**Proximity labelling of estradiol-treated GPER1-APEX2 versus cytosolic APEX2 in human HEK293T cells (1 to 207 of 415)**

GPER1 is a G protein-coupled receptor reported to respond to 17β-estradiol, although whether estradiol truly activates it is disputed. HEK293T cells, which lack endogenous GPER1, transiently expressed GPER1 fused to the peroxidase APEX2 and were exposed to 100 nM estradiol for about ten minutes before peroxide-triggered biotin labelling and streptavidin capture. The reference is untreated cells expressing cytosolic APEX2 carrying a nuclear export signal.

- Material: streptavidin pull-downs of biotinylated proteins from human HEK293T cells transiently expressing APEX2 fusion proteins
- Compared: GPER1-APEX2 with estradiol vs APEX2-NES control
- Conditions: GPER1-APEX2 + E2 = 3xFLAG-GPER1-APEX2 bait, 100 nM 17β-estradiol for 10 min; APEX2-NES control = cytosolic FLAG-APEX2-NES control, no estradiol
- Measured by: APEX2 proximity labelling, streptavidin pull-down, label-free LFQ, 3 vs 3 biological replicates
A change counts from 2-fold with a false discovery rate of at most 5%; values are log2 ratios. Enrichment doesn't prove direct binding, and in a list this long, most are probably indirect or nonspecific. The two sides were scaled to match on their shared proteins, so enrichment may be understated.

Of 5253 proteins compared, 415 were enriched.

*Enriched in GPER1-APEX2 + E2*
- COLGALT1 – Procollagen galactosyltransferase 1  +7.8, 3/3 agree, q=3e-05
- PRKCSH – Glucosidase 2 subunit beta  +7.6, 3/3 agree, q=3e-05
- PLOD3 – Multifunctional procollagen lysine hydroxylase and glycosyltransferase LH3  +7.1, 2/2 agree, q=0.0002
- ERP29 – Endoplasmic reticulum resident protein 29  +7.0, 3/3 agree, q=3e-05
- APMAP – Adipocyte plasma membrane-associated protein  +6.5, 2/2 agree, q=0.0003
- FKBP10 – Peptidyl-prolyl cis-trans isomerase FKBP10  +6.4, 3/3 agree, q=3e-05
- DIPK2A – Divergent protein kinase domain 2A  +6.4, 3/3 agree, q=0.0007
- P3H1 – Prolyl 3-hydroxylase 1  +6.1, 3/3 agree, q=3e-05
- P4HA2 – Prolyl 4-hydroxylase subunit alpha-2  +6.1, 2/2 agree, q=0.0001
- LRPAP1 – Alpha-2-macroglobulin receptor-associated protein  +6.0, 2/2 agree, q=0.005
- IKBIP – Inhibitor of nuclear factor kappa-B kinase-interacting protein  +5.9, 2/2 agree, q=0.0003
- ERO1A – ERO1-like protein alpha  +5.8, 3/3 agree, q=3e-05
- ADAMTS1 – A disintegrin and metalloproteinase with thrombospondin motifs 1  +5.7, 2/2 agree, q=0.0004
- PPP1R15A – Protein phosphatase 1 regulatory subunit 15A  +5.7, 2/2 agree, q=0.001
- CALR – Calreticulin  +5.6, 3/3 agree, q=3e-05
- PIGS – GPI-anchor transamidase component PIGS  +5.6, 2/2 agree, q=0.002
- TOR3A – Torsin-3A  +5.5, 3/3 agree, q=0.0002
- SELENOT – Thioredoxin reductase-like selenoprotein T  +5.5, 2/2 agree, q=0.001
- LAMC1 – Laminin subunit gamma-1  +5.4, 3/3 agree, q=3e-05
- UGGT1 – UDP-glucose:glycoprotein glucosyltransferase 1  +5.2, 3/3 agree, q=0.0009
- SDF4 – 45 kDa calcium-binding protein  +5.1, 3/3 agree, q=0.0002
- TOR1B – Torsin-1B  +5.1, 3/3 agree, q=0.0006
- TMED9 – Transmembrane emp24 domain-containing protein 9  +5.0, 3/3 agree, q=0.0003
- POGLUT3 – Protein O-glucosyltransferase 3  +4.9, 3/3 agree, q=0.0003
- GLG1 – Golgi apparatus protein 1  +4.7, 3/3 agree, q=0.0003
- TTC17 – Tetratricopeptide repeat protein 17  +4.7, 3/3 agree, q=0.0002
- POMK – Protein O-mannose kinase  +4.5, 3/3 agree, q=0.0009
- EMILIN3 – EMILIN-3  +4.5, 3/3 agree, q=0.001
- P4HA1 – Prolyl 4-hydroxylase subunit alpha-1  +4.5, 3/3 agree, q=0.0002
- SIL1 – Nucleotide exchange factor SIL1  +4.5, 2/2 agree, q=0.0008
- TMX4 – Thioredoxin-related transmembrane protein 4  +4.4, 3/3 agree, q=0.0006
- PDIA3 – Protein disulfide-isomerase A3  +4.3, 3/3 agree, q=3e-05
- MOGS – Mannosyl-oligosaccharide glucosidase  +4.3, 3/3 agree, q=0.0002
- GALNT2 – Polypeptide N-acetylgalactosaminyltransferase 2  +4.3, 3/3 agree, q=0.0005
- CRTAP – Cartilage-associated protein  +4.1, 3/3 agree, q=0.0001
- FBLN1 – Fibulin-1  +4.1, 2/2 agree, q=0.001
- MINPP1 – Multiple inositol polyphosphate phosphatase 1  +4.0, 3/3 agree, q=0.001
- PDIA4 – Protein disulfide-isomerase A4  +4.0, 3/3 agree, q=3e-05
- SEL1L – Protein sel-1 homolog 1  +4.0, 3/3 agree, q=0.0005
- NOMO2/NOMO3 – BOS complex subunit NOMO2  +4.0, 3/3 agree, q=5e-05
- APP – Amyloid-beta precursor protein  +3.9, 2/2 agree, q=0.005
- P4HB – Protein disulfide-isomerase  +3.9, 3/3 agree, q=4e-05
- B4GAT1 – Beta-1,4-glucuronyltransferase 1  +3.8, 2/2 agree, q=0.0007
- DNAJC3 – DnaJ homolog subfamily C member 3  +3.8, 2/2 agree, q=0.0008
- CREB3L2 – Cyclic AMP-responsive element-binding protein 3-like protein 2  +3.8, 2/2 agree, q=0.002
- ASPH – Aspartyl/asparaginyl beta-hydroxylase  +3.8, 3/3 agree, q=0.0006
- SDF2L1 – Stromal cell-derived factor 2-like protein 1  +3.8, 3/3 agree, q=4e-05
- ENDOD1 – Endonuclease domain-containing 1 protein  +3.8, 2/2 agree, q=0.002
- ATP6AP1 – V-type proton ATPase subunit S1  +3.7, 3/3 agree, q=0.0001
- MAGT1 – Dolichyl-diphosphooligosaccharide--protein glycosyltransferase subunit MAGT1  +3.7, 3/3 agree, q=0.0002
- GANAB – Neutral alpha-glucosidase AB  +3.7, 3/3 agree, q=5e-05
- PLOD2 – Procollagen-lysine,2-oxoglutarate 5-dioxygenase 2  +3.6, 3/3 agree, q=0.0001
- TMED3 – Transmembrane emp24 domain-containing protein 3  +3.6, 2/2 agree, q=0.003
- DNAJB11 – DnaJ homolog subfamily B member 11  +3.6, 3/3 agree, q=5e-05
- EMC1 – ER membrane protein complex subunit 1  +3.5, 3/3 agree, q=6e-05
- HS6ST2 – Heparan-sulfate 6-O-sulfotransferase 2  +3.5, 3/3 agree, q=0.002
- PLOD1 – Procollagen-lysine,2-oxoglutarate 5-dioxygenase 1  +3.5, 3/3 agree, q=0.0002
- GGCX – Vitamin K-dependent gamma-carboxylase  +3.4, 3/3 agree, q=0.006
- SHMT2 – Serine hydroxymethyltransferase, mitochondrial  +3.4, 3/3 agree, q=0.03
- PRDX4 – Peroxiredoxin-4  +3.4, 3/3 agree, q=3e-05
- CALU – Calumenin  +3.3, 3/3 agree, q=8e-05
- XXYLT1 – Xyloside xylosyltransferase 1  +3.3, 2/2 agree, q=0.007
- EDEM3 – ER degradation-enhancing alpha-mannosidase-like protein 3  +3.3, 3/3 agree, q=0.001
- TMED10 – Transmembrane emp24 domain-containing protein 10  +3.3, 3/3 agree, q=0.0003
- HSP90B1 – Endoplasmin  +3.2, 3/3 agree, q=5e-05
- CHPF2 – Chondroitin sulfate glucuronyltransferase  +3.2, 2/2 agree, q=0.003
- RCN1 – Reticulocalbin-1  +3.1, 3/3 agree, q=0.0003
- SELENOF – Selenoprotein F  +3.1, 2/2 agree, q=0.002
- TXNDC5 – Thioredoxin domain-containing protein 5  +3.1, 3/3 agree, q=3e-05
- LMAN1 – Protein ERGIC-53  +3.1, 3/3 agree, q=4e-05
- CLPTM1 – Putative lipid scramblase CLPTM1  +3.0, 3/3 agree, q=0.0001
- SIGMAR1 – Sigma non-opioid intracellular receptor 1  +3.0, 3/3 agree, q=0.0001
- ADPGK – ADP-dependent glucokinase  +3.0, 3/3 agree, q=0.0003
- CYB5A – Cytochrome b5  +3.0, 3/3 agree, q=0.0004
- MLEC – Malectin  +2.9, 3/3 agree, q=4e-05
- DDOST – Dolichyl-diphosphooligosaccharide--protein glycosyltransferase 48 kDa subunit  +2.9, 3/3 agree, q=0.0002
- TMED7 – Transmembrane emp24 domain-containing protein 7  +2.9, 2/2 agree, q=0.002
- PDIA6 – Protein disulfide-isomerase A6  +2.8, 3/3 agree, q=0.0003
- EMC3 – ER membrane protein complex subunit 3  +2.8, 2/2 agree, q=0.01
- EXT2 – Exostosin-2  +2.8, 3/3 agree, q=0.001
- HYOU1 – Hypoxia up-regulated protein 1  +2.8, 3/3 agree, q=0.0002
- PSMB7 – Proteasome subunit beta type-7  +2.8, 2/2 agree, q=0.005
- CKAP4 – Cytoskeleton-associated protein 4  +2.7, 3/3 agree, q=3e-05
- CANX – Calnexin  +2.7, 3/3 agree, q=3e-05
- GLA – Alpha-galactosidase A  +2.7, 3/3 agree, q=0.002
- CLGN – Calmegin  +2.7, 3/3 agree, q=0.0008
- VMP1 – Vacuole membrane protein 1  +2.6, 3/3 agree, q=0.006
- ERP44 – Endoplasmic reticulum resident protein 44  +2.6, 3/3 agree, q=6e-05
- ERLIN1 – Erlin-1  +2.5, 3/3 agree, q=0.001
- RPS27A – Ubiquitin-ribosomal protein eS31 fusion protein  +2.5, 3/3 agree, q=9e-05
- ALCAM – CD166 antigen  +2.5, 3/3 agree, q=0.005
- LTBP1 – Latent-transforming growth factor beta-binding protein 1  +2.5, 2/2 agree, q=0.005
- ACADM – Medium-chain specific acyl-CoA dehydrogenase, mitochondrial  +2.4, 3/3 agree, q=0.002
- NOMO1 – BOS complex subunit NOMO1  +2.4, 3/3 agree, q=0.01
- PIGK – GPI-anchor transamidase  +2.3, 3/3 agree, q=0.002
- NDUFB8 – NADH dehydrogenase [ubiquinone] 1 beta subcomplex subunit 8, mitochondrial  +2.3, 2/2 agree, q=0.02
- FUCA2 – Plasma alpha-L-fucosidase  +2.3, 3/3 agree, q=0.006
- NUCB2 – Nucleobindin-2  +2.3, 3/3 agree, q=0.004
- PIGT – GPI-anchor transamidase component PIGT  +2.3, 3/3 agree, q=0.003
- KLHDC4 – Kelch domain-containing protein 4  +2.3, 2/2 agree, q=0.005
- PTRH1 – Peptidyl-tRNA hydrolase  +2.3, 2/2 agree, q=0.006
- TMTC3 – Protein O-mannosyl-transferase TMTC3  +2.3, 3/3 agree, q=0.0006
- CCDC47 – PAT complex subunit CCDC47  +2.2, 3/3 agree, q=0.0001
- MMGT1 – ER membrane protein complex subunit 5  +2.2, 3/3 agree, q=0.0006
- KIF1C – Kinesin-like protein KIF1C  +2.2, 3/3 agree, q=0.002
- PDIA5 – Protein disulfide-isomerase A5  +2.2, 3/3 agree, q=0.02
- PXDN – Peroxidasin homolog  +2.2, 3/3 agree, q=0.04
- PTDSS2 – Phosphatidylserine synthase 2  +2.2, 3/3 agree, q=0.002
- TMUB1 – Transmembrane and ubiquitin-like domain-containing protein 1  +2.2, 2/2 agree, q=0.003
- TM9SF2 – Transmembrane 9 superfamily member 2  +2.2, 3/3 agree, q=0.002
- LRP1 – Prolow-density lipoprotein receptor-related protein 1  +2.2, 3/3 agree, q=0.004
- ERMP1 – Endoplasmic reticulum metallopeptidase 1  +2.2, 3/3 agree, q=0.003
- DNAJC10 – DnaJ homolog subfamily C member 10  +2.2, 3/3 agree, q=0.0002
- UBQLN2 – Ubiquilin-2  +2.2, 3/3 agree, q=0.0003
- POMT1 – Protein O-mannosyl-transferase 1  +2.1, 3/3 agree, q=0.006
- RPL36AL/RPL36A – Ribosomal protein eL42-like  +2.1, 3/3 agree, q=0.009
- HSPA5 – Endoplasmic reticulum chaperone BiP  +2.1, 3/3 agree, q=0.0002
- TMEM131 – Transmembrane protein 131  +2.1, 3/3 agree, q=0.006
- POMT2 – Protein O-mannosyl-transferase 2  +2.1, 3/3 agree, q=0.002
- CCPG1 – Cell cycle progression protein 1  +2.1, 3/3 agree, q=0.003
- UBE2J1 – Ubiquitin-conjugating enzyme E2 J1  +2.1, 3/3 agree, q=0.0003
- KDSR – 3-ketodihydrosphingosine reductase  +2.1, 2/2 agree, q=0.02
- PIGO – GPI ethanolamine phosphate transferase 3, catalytic subunit  +2.0, 2/2 agree, q=0.005
- TMX2 – Thioredoxin-related transmembrane protein 2  +2.0, 3/3 agree, q=0.002
- CES3 – Carboxylesterase 3  +2.0, 3/3 agree, q=0.002
- EMC2 – ER membrane protein complex subunit 2  +2.0, 3/3 agree, q=0.0005
- UBQLN4 – Ubiquilin-4  +2.0, 3/3 agree, q=0.0008
- NUP210 – Nuclear pore membrane glycoprotein 210  +2.0, 3/3 agree, q=0.0003
- BSG – Basigin  +2.0, 3/3 agree, q=0.0008
- HLA-DRB1 – HLA class II histocompatibility antigen, DRB1 beta chain  +2.0, 2/2 agree, q=0.009
- ERGIC3 – Endoplasmic reticulum-Golgi intermediate compartment protein 3  +2.0, 2/2 agree, q=0.006
- LGALS3BP – Galectin-3-binding protein  +2.0, 3/3 agree, q=0.005
- HOXA9 – Homeobox protein Hox-A9  +1.9, 2/2 agree, q=0.007
- CFAP36 – Cilia- and flagella-associated protein 36  +1.9, 2/2 agree, q=0.03
- SSR4 – Translocon-associated protein subunit delta  +1.9, 3/3 agree, q=0.0004
- TOR1AIP2 – Torsin-1A-interacting protein 2  +1.9, 3/3 agree, q=0.0003
- RPN1 – Dolichyl-diphosphooligosaccharide--protein glycosyltransferase subunit 1  +1.9, 3/3 agree, q=0.0004
- SSR1 – Translocon-associated protein subunit alpha  +1.9, 3/3 agree, q=0.001
- FAM241A – Uncharacterized protein FAM241A  +1.9, 3/3 agree, q=0.002
- REEP2 – Receptor expression-enhancing protein 2  +1.9, 3/3 agree, q=0.004
- ATP6AP2 – Renin receptor  +1.9, 3/3 agree, q=0.0008
- RPL27A – Large ribosomal subunit protein uL15  +1.9, 3/3 agree, q=0.003
- OGFOD1 – Prolyl 3-hydroxylase OGFOD1  +1.9, 3/3 agree, q=0.006
- CPT2 – Carnitine O-palmitoyltransferase 2, mitochondrial  +1.9, 2/2 agree, q=0.04
- DNAJC16 – DnaJ homolog subfamily C member 16  +1.9, 3/3 agree, q=0.002
- NUCB1 – Nucleobindin-1  +1.9, 2/2 agree, q=0.01
- APLP2 – Amyloid beta precursor like protein 2  +1.9, 3/3 agree, q=0.003
- SLIT2 – Slit homolog 2 protein  +1.9, 2/2 agree, q=0.04
- BCAP31 – B-cell receptor-associated protein 31  +1.8, 3/3 agree, q=0.0002
- CLPTM1L – Lipid scramblase CLPTM1L  +1.8, 3/3 agree, q=0.001

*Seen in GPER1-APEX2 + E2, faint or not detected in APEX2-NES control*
- GPER1 – G-protein coupled estrogen receptor 1  3/3 replicates
- PCYOX1 – Prenylcysteine oxidase 1  3/3 replicates
- MESD – LRP chaperone MESD  3/3 replicates
- TMED4 – Transmembrane emp24 domain-containing protein 4  3/3 replicates
- POMGNT2 – Protein O-linked-mannose beta-1,4-N-acetylglucosaminyltransferase 2  3/3 replicates
- FKBP7 – Peptidyl-prolyl cis-trans isomerase FKBP7  3/3 replicates
- FKBP9 – Peptidyl-prolyl cis-trans isomerase FKBP9  3/3 replicates
- B3GLCT – Beta-1,3-glucosyltransferase  3/3 replicates
- FAM3C – Protein FAM3C  3/3 replicates
- OS9 – Protein OS-9  3/3 replicates
- FBN2 – Fibrillin-2  3/3 replicates
- MANF – Mesencephalic astrocyte-derived neurotrophic factor  3/3 replicates
- P3H4 – Endoplasmic reticulum protein SC65  3/3 replicates
- TXNDC15 – Thioredoxin domain-containing protein 15  3/3 replicates
- GPAA1 – GPI-anchor transamidase component GPAA1  3/3 replicates
- TSC22D2 – TSC22 domain family protein 2  3/3 replicates
- POFUT1 – GDP-fucose protein O-fucosyltransferase 1  3/3 replicates
- DESI1 – Desumoylating isopeptidase 1  3/3 replicates
- GXYLT1 – Glucoside xylosyltransferase 1  3/3 replicates
- EMILIN2 – EMILIN-2  3/3 replicates
- HSPA13 – Heat shock 70 kDa protein 13  3/3 replicates
- MCFD2 – Multiple coagulation factor deficiency protein 2  3/3 replicates
- TXNDC11 – Thioredoxin domain-containing protein 11  3/3 replicates
- NPTN – Neuroplastin  3/3 replicates
- SUMF2 – Inactive C-alpha-formylglycine-generating enzyme 2  3/3 replicates
- B3GALT6 – Beta-1,3-galactosyltransferase 6  3/3 replicates
- CRELD2 – Protein disulfide isomerase CRELD2  3/3 replicates
- FAM20B – Glycosaminoglycan xylosylkinase  3/3 replicates
- PIGX – GPI alpha-1,4-mannosyltransferase I, stabilizing subunit  3/3 replicates
- FAM3A – Protein FAM3A  3/3 replicates
- FKBP14 – Peptidyl-prolyl cis-trans isomerase FKBP14  3/3 replicates
- ERO1B – ERO1-like protein beta  3/3 replicates
- CRELD1 – Protein disulfide isomerase CRELD1  3/3 replicates
- CNPY3 – Protein canopy homolog 3  3/3 replicates
- SDF2 – Stromal cell-derived factor 2  3/3 replicates
- HERPUD1 – Homocysteine-responsive endoplasmic reticulum-resident ubiquitin-like domain member 1 protein  3/3 replicates
- GALNT1 – Polypeptide N-acetylgalactosaminyltransferase 1  3/3 replicates
- OGFOD3 – 2-oxoglutarate and iron-dependent oxygenase domain-containing protein 3  3/3 replicates
- CHST14 – Carbohydrate sulfotransferase 14  3/3 replicates
- BPNT2 – Golgi-resident adenosine 3',5'-bisphosphate 3'-phosphatase  3/3 replicates
- CNPY2 – Canopy FGF signaling regulator 2  3/3 replicates
- ITM2C – Integral membrane protein 2C  3/3 replicates
- POFUT2 – GDP-fucose protein O-fucosyltransferase 2  3/3 replicates
- PCSK6 – Proprotein convertase subtilisin/kexin type 6  3/3 replicates
- STC2 – Stanniocalcin-2  3/3 replicates
- B3GAT3 – Galactosylgalactosylxylosylprotein 3-beta-glucuronosyltransferase 3  3/3 replicates
- GALNT16 – Polypeptide N-acetylgalactosaminyltransferase 16  3/3 replicates
- UGGT2 – UDP-glucose:glycoprotein glucosyltransferase 2  3/3 replicates
- FOXRED2 – FAD-dependent oxidoreductase domain-containing protein 2  3/3 replicates
- CCDC134 – Coiled-coil domain-containing protein 134  3/3 replicates
- ECI1 – Enoyl-CoA delta isomerase 1, mitochondrial  3/3 replicates
- CYB5D2 – Neuferricin  3/3 replicates
- GDE1 – Glycerophosphodiester phosphodiesterase 1  3/3 replicates
- B3GALNT2 – UDP-GalNAc:beta-1,3-N-acetylgalactosaminyltransferase 2  3/3 replicates
- COL18A1 – Collagen alpha-1(XVIII) chain  3/3 replicates
- GALNT7 – N-acetylgalactosaminyltransferase 7  3/3 replicates
- LAMA5 – Laminin subunit alpha-5  3/3 replicates

The top of the list is dominated by ER lumenal and early secretory proteins, including PRKCSH, COLGALT1, PLOD3, ERP29, CALR, the torsins TOR1B and TOR3A, and cargo receptors such as TMED4 and TMED9. In the study, estradiol-treated and untreated GPER1-APEX2 cells did not differ significantly, so this list mainly reports where the receptor sits rather than any estradiol effect. The control was not treated with estradiol.